kyat1 Kynurenine aminotransferase 1, Danio rerio

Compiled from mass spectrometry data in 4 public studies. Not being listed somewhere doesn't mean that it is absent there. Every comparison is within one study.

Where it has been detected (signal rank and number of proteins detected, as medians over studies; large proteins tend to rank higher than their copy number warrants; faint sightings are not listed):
  embryo: rank 1700 of 3800 (1 study)
  PAC2 cells: rank 2300 of 6400 (1 study)
  liver: rank 2600 of 5200 (1 study)
  sperm: rank 2700 of 4700 (1 study)

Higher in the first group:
  zebrafish PAC2 embryonic cell line cultured cells; day 14 (stationary phase) vs day 8 (exponential phase): 1.5× (n=4)
  zebrafish PAC2 embryonic cell line cultured cells; day 28 (late stationary phase) vs day 4 (early exponential phase): 2.7× (n=3)
  zebrafish PAC2 embryonic cell line cultured cells; day 18 (early stationary phase) vs day 7 (mid-exponential phase): 2.7× (n=3)